**Chlorocebus sabaeus ANO10, Anoctamin**

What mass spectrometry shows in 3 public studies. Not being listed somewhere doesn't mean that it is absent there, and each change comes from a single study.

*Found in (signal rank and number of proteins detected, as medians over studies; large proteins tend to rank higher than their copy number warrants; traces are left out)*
- Vero E6 cells (Chlorocebus sabaeus with Severe acute respiratory syndrome coronavirus 2) — rank 1700 of 5200 (2 studies, 860 to 2500)
- Vero E6 cells — rank 1800 of 5100 (2 studies, 950 to 2600)
- COS-7 cells — rank 5000 of 7900 (1 study)